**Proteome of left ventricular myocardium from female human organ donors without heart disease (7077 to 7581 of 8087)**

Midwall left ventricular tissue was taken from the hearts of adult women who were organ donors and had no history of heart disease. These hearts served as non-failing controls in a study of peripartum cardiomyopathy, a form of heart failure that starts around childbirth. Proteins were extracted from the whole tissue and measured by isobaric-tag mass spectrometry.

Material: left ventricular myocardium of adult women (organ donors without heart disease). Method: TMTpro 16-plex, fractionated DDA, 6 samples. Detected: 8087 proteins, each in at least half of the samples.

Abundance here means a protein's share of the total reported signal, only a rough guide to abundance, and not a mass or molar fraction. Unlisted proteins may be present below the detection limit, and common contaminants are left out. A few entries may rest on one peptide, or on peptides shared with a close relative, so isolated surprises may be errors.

gene	accession	abundance (ppm)
TMEM47	Q9BQJ4	1.2
RDH10	Q8IZV5	1.2
MTHFSD	Q2M296	1.2
SETDB1	Q15047	1.2
GAB3	Q8WWW8	1.2
POLR3F	Q9H1D9	1.2
HAPLN3	Q96S86	1.2
FAHD2B	Q6P2I3	1.2
B3GALNT2	Q8NCR0	1.2
PHLDA3	Q9Y5J5	1.2
ITPKC	Q96DU7	1.2
OLFML2A	Q68BL7	1.2
WDR35	Q9P2L0	1.2
SPEN	Q96T58	1.2
MAFF	Q9ULX9	1.2
DESI1	Q6ICB0	1.2
CRTAC1	Q9NQ79	1.2
SGSM3	Q96HU1	1.2
NPTXR	O95502	1.2
MANBAL	Q9NQG1	1.2
KBTBD6	Q86V97	1.2
CPEB2	Q7Z5Q1	1.2
ERBB4	Q15303	1.2
PHC2	Q8IXK0	1.2
LAIR1	Q6GTX8	1.2
OTULINL	Q9NUU6	1.2
ARHGAP42	A6NI28	1.2
TUBE1	Q9UJT0	1.2
NOP53	Q9NZM5	1.2
RPP40	O75818	1.2
GIMAP2	Q9UG22	1.2
CPM	P14384	1.2
CHD2	O14647	1.2
EVI5	O60447	1.2
RGS12	O14924	1.2
FYN	P06241	1.2
G0S2	P27469	1.2
DIRAS1	O95057	1.2
STK16	O75716	1.2
ATN1	P54259	1.2
GPAT4	Q86UL3	1.2
PGS1	Q32NB8	1.2
BRD2	P25440	1.2
ABCA9	Q8IUA7	1.2
ERF	P50548	1.2
ZNF106	Q9H2Y7	1.2
TRAM2	Q15035	1.2
MORF4L2	Q15014	1.2
PAMR1	Q6UXH9	1.2
CSMD2	Q7Z408	1.2
SGSM1	Q2NKQ1	1.2
PHLDA1	Q8WV24	1.2
CDK17	Q00537	1.2
MTERF1	Q99551	1.2
DBNDD2	Q9BQY9	1.2
CA14	Q9ULX7	1.1
DOLPP1	Q86YN1	1.1
NFATC2IP	Q8NCF5	1.1
EBF2	Q9HAK2	1.1
IGHV2-26	A0A0B4J1V2	1.1
RHOJ	Q9H4E5	1.1
ACTR8	Q9H981	1.1
RAB3C	Q96E17	1.1
ENTPD3	O75355	1.1
GALNT11	Q8NCW6	1.1
CNTN1	Q12860	1.1
GNE	Q9Y223	1.1
DUS1L	Q6P1R4	1.1
HMCES	Q96FZ2	1.1
ALG14	Q96F25	1.1
SCGN	O76038	1.1
CPLX1	O14810	1.1
ASCC1	Q8N9N2	1.1
MGAT4B	Q9UQ53	1.1
CSNK1G2	P78368	1.1
CEBPZ	Q03701	1.1
TNIP2	Q8NFZ5	1.1
FBXW5	Q969U6	1.1
GEMIN4	P57678	1.1
TMEM135	Q86UB9	1.1
RFTN2	Q52LD8	1.1
PPIP5K1	Q6PFW1	1.1
WASH6P	Q9NQA3	1.1
FCGR2A	P12318	1.1
LAGE3	Q14657	1.1
KDM6A	O15550	1.1
IMMP2L	Q96T52	1.1
FRA10AC1	Q70Z53	1.1
RBM18	Q96H35	1.1
MAFK	O60675	1.1
PPDPF	Q9H3Y8	1.1
KLHL13	Q9P2N7	1.1
IFITM3	Q01628	1.1
MBD1	Q9UIS9	1.1
MTFR1	Q15390	1.1
COIL	P38432	1.1
SLC35E1	Q96K37	1.1
MYL5	Q02045	1.1
KLHL3	Q9UH77	1.1
BOD1	Q96IK1	1.1
PCSK1N	Q9UHG2	1.1
RRP8	O43159	1.1
PRPS2	P11908	1.1
RALGPS2	Q86X27	1.1
DENND6A	Q8IWF6	1.1
ZNF143	P52747	1.1
BSN	Q9UPA5	1.1
C9orf40	Q8IXQ3	1.1
TM9SF1	O15321	1.1
MAP3K4	Q9Y6R4	1.1
CPEB3	Q8NE35	1.1
SAP30L	Q9HAJ7	1.1
RBBP5	Q15291	1.1
HBQ1	P09105	1.1
MAML1	Q92585	1.1
SH2B1	Q9NRF2	1.1
CEP43	O95684	1.1
PAPLN	O95428	1.1
CAPS	Q13938	1.1
RNGTT	O60942	1.1
PTPRD	P23468	1.1
DCAF16	Q9NXF7	1
PCGF5	Q86SE9	1
TMEM176B	Q3YBM2	1
IFT74	Q96LB3	1
PLA2G4A	P47712	1
IMMP1L	Q96LU5	1
DUSP29	Q68J44	1
RNF216	Q9NWF9	1
GNPNAT1	Q96EK6	1
MED21	Q13503	1
GLT8D1	Q68CQ7	1
KATNIP	O60303	1
UPP1	Q16831	1
MOV10	Q9HCE1	1
PID1	Q7Z2X4	1
NCOA3	Q9Y6Q9	1
ALKBH8	Q96BT7	1
GTF2E1	P29083	1
ANTKMT	Q9BQD7	1
RPP38	P78345	1
ETS1	P14921	1
MCRS1	Q96EZ8	1
CACHD1	Q5VU97	1
LACC1	Q8IV20	1
RSRC1	Q96IZ7	1
RAD17	O75943	1
PPFIBP2	Q8ND30	1
TTYH2	Q9BSA4	1
UBTD2	Q8WUN7	1
CDC45	O75419	1
E2F4	Q16254	1
DENND1B	Q6P3S1	1
PARD3B	Q8TEW8	1
NKAP	Q8N5F7	1
GIMAP6	Q6P9H5	1
ELOF1	P60002	1
CREB1	P16220	1
LOXL2	Q9Y4K0	1
KLHDC4	Q8TBB5	1
DYRK2	Q92630	1
LCAT	P04180	1
ZNF22	P17026	1
CSF1R	P07333	1
ITM2C	Q9NQX7	1
MOXD1	Q6UVY6	1
ADGRA2	Q96PE1	0.99
PEX7	O00628	0.99
RRAGB	Q5VZM2	0.99
HCN4	Q9Y3Q4	0.99
P2RX3	P56373	0.98
SLC39A10	Q9ULF5	0.98
GYPA	P02724	0.98
CRCP	O75575	0.98
DMWD	Q09019	0.98
FADS2	O95864	0.98
ZNF318	Q5VUA4	0.97
DZIP3	Q86Y13	0.97
FBN2	P35556	0.97
ABCB6	Q9NP58	0.97
FDFT1	P37268	0.97
HUS1	O60921	0.97
IGSF1	Q8N6C5	0.97
WWP2	O00308	0.96
TERF2	Q15554	0.96
NT5DC2	Q9H857	0.96
ATF7	P17544	0.96
LIPT1	Q9Y234	0.96
MICU3	Q86XE3	0.96
APBB1IP	Q7Z5R6	0.95
SLPI	P03973	0.95
HAGHL	Q6PII5	0.95
XXYLT1	Q8NBI6	0.95
GFPT2	O94808	0.95
PBX2	P40425	0.95
STAMBPL1	Q96FJ0	0.95
RAB30	Q15771	0.95
ZNF687	Q8N1G0	0.95
DNAJC24	Q6P3W2	0.95
IQSEC3	Q9UPP2	0.94
ERCC4	Q92889	0.94
MBLAC1	A4D2B0	0.94
CHURC1	Q8WUH1	0.94
EIF2AK3	Q9NZJ5	0.94
SLC16A3	O15427	0.93
SOBP	A7XYQ1	0.93
PDE10A	Q9Y233	0.93
SHB	Q15464	0.93
FUT8	Q9BYC5	0.93
NFRKB	Q6P4R8	0.93
SKAP2	O75563	0.92
IFRD1	O00458	0.92
CHST14	Q8NCH0	0.92
MAGED1	Q9Y5V3	0.92
ANTXR1	Q9H6X2	0.92
WDFY2	Q96P53	0.92
ARRDC1	Q8N5I2	0.92
KLHL30	Q0D2K2	0.92
GCA	P28676	0.92
EVA1C	P58658	0.92
ZMYM6	O95789	0.92
ITGA11	Q9UKX5	0.92
SCAP	Q12770	0.92
MEF2A	Q02078	0.92
NPDC1	Q9NQX5	0.91
CDC42SE1	Q9NRR8	0.91
RBM7	Q9Y580	0.91
PRPF38B	Q5VTL8	0.91
DIPK2A	Q8NDZ4	0.91
ITPRID2	P28290	0.91
BCHE	P06276	0.91
UXS1	Q8NBZ7	0.9
SLC2A8	Q9NY64	0.9
PSTPIP1	O43586	0.9
LPA	P08519	0.9
CRTC2	Q53ET0	0.9
WWOX	Q9NZC7	0.89
PLEKHM1	Q9Y4G2	0.89
BCL10	O95999	0.89
IGHV1-45	A0A0A0MS14	0.89
FNDC1	Q4ZHG4	0.89
SASH3	O75995	0.89
TIE1	P35590	0.89
PRRX1	P54821	0.89
ANAPC13	Q9BS18	0.89
CRTC1	Q6UUV9	0.88
LILRB5	O75023	0.88
B3GALT6	Q96L58	0.88
CNDP1	Q96KN2	0.88
DDX41	Q9UJV9	0.88
C7orf25	Q9BPX7	0.88
WDR36	Q8NI36	0.88
NTAQ1	Q96HA8	0.87
DCP1A	Q9NPI6	0.87
DDX59	Q5T1V6	0.87
PLEKHB1	Q9UF11	0.87
ZC3H12C	Q9C0D7	0.87
CSNK1G1	Q9HCP0	0.87
UNC119	Q13432	0.87
ATP11C	Q8NB49	0.87
CAMKK1	Q8N5S9	0.87
TRAF3IP3	Q9Y228	0.86
CYP2U1	Q7Z449	0.86
USP32	Q8NFA0	0.86
SGPP1	Q9BX95	0.86
OAF	Q86UD1	0.86
RTL5	Q5HYW3	0.86
NR2F2	P24468	0.86
PRAM1	Q96QH2	0.86
LRIG2	O94898	0.86
MSI1	O43347	0.86
PRKD2	Q9BZL6	0.86
CHST7	Q9NS84	0.86
EMG1	Q92979	0.85
SLC35A3	Q9Y2D2	0.85
RBM19	Q9Y4C8	0.85
DUSP28	Q4G0W2	0.85
AP1S1	P61966	0.85
LGALS9	O00182	0.85
ARHGAP6	O43182	0.85
DYNC2H1	Q8NCM8	0.85
MZT1	Q08AG7	0.85
EDRF1	Q3B7T1	0.85
IRAK2	O43187	0.85
DHX57	Q6P158	0.85
C1D	Q13901	0.85
TMCC1	O94876	0.84
TAF9B	Q9HBM6	0.84
ASPA	P45381	0.84
VAMP4	O75379	0.84
GAREM1	Q9H706	0.84
PRDM16	Q9HAZ2	0.84
SNURF	Q9Y675	0.84
NOP14	P78316	0.84
SLC7A2	P52569	0.83
CSGALNACT1	Q8TDX6	0.83
BBX	Q8WY36	0.83
ZHX1	Q9UKY1	0.83
C9orf72	Q96LT7	0.83
TASOR	Q9UK61	0.83
USP6NL	Q92738	0.83
IGFBP6	P24592	0.83
F7	P08709	0.83
CDAN1	Q8IWY9	0.82
NPL	Q9BXD5	0.82
YEATS2	Q9ULM3	0.82
NOTCH1	P46531	0.82
TRIM44	Q96DX7	0.82
ZEB2	O60315	0.82
PEX26	Q7Z412	0.82
MYD88	Q99836	0.82
USP30	Q70CQ3	0.82
GRAMD1A	Q96CP6	0.82
CAPS2	Q9BXY5	0.82
MIER1	Q8N108	0.82
GLE1	Q53GS7	0.82
SLC39A6	Q13433	0.81
THEMIS2	Q5TEJ8	0.81
UNC5B	Q8IZJ1	0.81
HDAC3	O15379	0.81
POLE4	Q9NR33	0.81
GAS2L1	Q99501	0.81
ZNF830	Q96NB3	0.81
YPEL5	P62699	0.81
TAB2	Q9NYJ8	0.81
BACH1	O14867	0.8
ADGRL3	Q9HAR2	0.8
GARRE1	O15063	0.8
SLC35F5	Q8WV83	0.8
NHLRC1	Q6VVB1	0.8
CEACAM1	P13688	0.8
DNAL4	O96015	0.8
CRYBB1	P53674	0.8
ASPG	Q86U10	0.8
SLC16A2	P36021	0.8
ANKRD52	Q8NB46	0.8
AMN1	Q8IY45	0.8
RNPS1	Q15287	0.8
RFX5	P48382	0.8
VPS72	Q15906	0.79
CCND1	P24385	0.79
MARCHF7	Q9H992	0.79
FAM151A	Q8WW52	0.79
CDH1	P12830	0.79
LYSMD2	Q8IV50	0.79
RAPGEF4	Q8WZA2	0.79
TCIM	Q9NR00	0.79
ZNF189	O75820	0.79
LENG1	Q96BZ8	0.79
MFSD6	Q6ZSS7	0.79
CLN5	O75503	0.79
NAB2	Q15742	0.78
MAP2K5	Q13163	0.77
TMEM88	Q6PEY1	0.77
FURIN	P09958	0.77
TMEM237	Q96Q45	0.77
RPS6KA1	Q15418	0.77
LRP2	P98164	0.77
FBXL15	Q9H469	0.77
RPS6KA2	Q15349	0.77
ZDHHC17	Q8IUH5	0.77
ASB3	Q9Y575	0.77
SMC6	Q96SB8	0.76
TRIM11	Q96F44	0.76
ZNF160	Q9HCG1	0.76
BTN3A3	O00478	0.76
EEF1A1P5	Q5VTE0	0.76
CDKL5	O76039	0.76
MAX	P61244	0.76
NELFCD	Q8IXH7	0.76
ZMYM3	Q14202	0.76
FBXL17	Q9UF56	0.76
HYKK	A2RU49	0.76
BCAR3	O75815	0.76
ING1	Q9UK53	0.75
RIOX2	Q8IUF8	0.75
KCTD21	Q4G0X4	0.75
PER1	O15534	0.75
P2RY2	P41231	0.75
P3H3	Q8IVL6	0.75
KLHDC3	Q9BQ90	0.75
TBX2	Q13207	0.75
PDPN	Q86YL7	0.75
POLD3	Q15054	0.74
SCYL3	Q8IZE3	0.74
MSMO1	Q15800	0.74
MORF4L1	Q9UBU8	0.74
CD300A	Q9UGN4	0.74
TMCO6	Q96DC7	0.74
GSTCD	Q8NEC7	0.74
SV2C	Q496J9	0.74
SIPA1L3	O60292	0.73
KLHL24	Q6TFL4	0.73
QPCTL	Q9NXS2	0.73
TMEM243	Q9BU79	0.73
TMEM115	Q12893	0.73
RNF150	Q9ULK6	0.73
TMEM175	Q9BSA9	0.72
SLIT2	O94813	0.72
CASD1	Q96PB1	0.72
SLC35B1	P78383	0.72
DNAJC12	Q9UKB3	0.72
DDX31	Q9H8H2	0.72
TUFT1	Q9NNX1	0.72
PLXDC1	Q8IUK5	0.72
RCOR1	Q9UKL0	0.71
SETD2	Q9BYW2	0.71
DERL2	Q9GZP9	0.71
FAIM2	Q9BWQ8	0.71
GPC6	Q9Y625	0.71
IGKV6-21	A0A0C4DH24	0.71
ERICH1	Q86X53	0.71
ASB10	Q8WXI3	0.71
BCL2	P10415	0.71
LIFR	P42702	0.71
CEP76	Q8TAP6	0.71
CACUL1	Q86Y37	0.71
IFT81	Q8WYA0	0.71
GOLGA8CP	A6NN73	0.7
EFCAB14	O75071	0.7
DENND2A	Q9ULE3	0.7
NOB1	Q9ULX3	0.7
ABHD13	Q7L211	0.7
PHF12	Q96QT6	0.7
CYB561	P49447	0.7
CEP120	Q8N960	0.7
PRR14	Q9BWN1	0.7
PGAP1	Q75T13	0.7
FNBP4	Q8N3X1	0.7
GPATCH11	Q8N954	0.7
CCNYL1	Q8N7R7	0.7
ICAM3	P32942	0.7
FBXL20	Q96IG2	0.7
SNAPC5	O75971	0.69
ATXN7L3B	Q96GX2	0.69
A4GALT	Q9NPC4	0.69
TCEAL8	Q8IYN2	0.69
CDC20	Q12834	0.69
HMCN1	Q96RW7	0.69
LRRC2	Q9BYS8	0.69
XPA	P23025	0.69
EPHA4	P54764	0.69
PIGO	Q8TEQ8	0.69
PDGFB	P01127	0.69
IFTAP	Q86VG3	0.69
THRA	P10827	0.68
TRIM4	Q9C037	0.68
MT1E	P04732	0.68
SPP2	Q13103	0.68
PGAM4	Q8N0Y7	0.68
PDE1A	P54750	0.68
SUMF1	Q8NBK3	0.68
PTPRJ	Q12913	0.68
ICAM5	Q9UMF0	0.68
LILRA3	Q8N6C8	0.68
NR2C2AP	Q86WQ0	0.68
POF1B	Q8WVV4	0.67
CINP	Q9BW66	0.67
CNTNAP1	P78357	0.67
SYS1	Q8N2H4	0.67
COX10	Q12887	0.67
TTF2	Q9UNY4	0.67
PLEKHJ1	Q9NW61	0.67
MPPE1	Q53F39	0.67
CD84	Q9UIB8	0.67
LPAR5	Q9H1C0	0.67
FEM1C	Q96JP0	0.67
CCNT2	O60583	0.66
CMTM3	Q96MX0	0.66
BBS7	Q8IWZ6	0.66
STARD4	Q96DR4	0.66
ARID2	Q68CP9	0.66
CCNB1	P14635	0.66
ZCCHC3	Q9NUD5	0.66
NCAPH2	Q6IBW4	0.66
TMC6	Q7Z403	0.66
NFAT5	O94916	0.65
PLLP	Q9Y342	0.65
NOVA2	Q9UNW9	0.65
MED31	Q9Y3C7	0.65
MED24	O75448	0.65
PAPPA	Q13219	0.65
ADGRG1	Q9Y653	0.65
FASTKD3	Q14CZ7	0.65
SNX19	Q92543	0.64
MTCL1	Q9Y4B5	0.64
ICA1L	Q8NDH6	0.64
MYO5A	Q9Y4I1	0.64
TBPL2	Q6SJ96	0.64
DGKQ	P52824	0.64
ANOS1	P23352	0.64
SYK	P43405	0.64
TLR2	O60603	0.64
CABIN1	Q9Y6J0	0.64
SAMD8	Q96LT4	0.63
DUSP7	Q16829	0.63
CDC42EP3	Q9UKI2	0.63
SEMA6B	Q9H3T3	0.63
NCKAP1L	P55160	0.63
KMT2A	Q03164	0.63
STON2	Q8WXE9	0.63
KDR	P35968	0.63
GMEB1	Q9Y692	0.63
RHOBTB3	O94955	0.63
ZC3H3	Q8IXZ2	0.63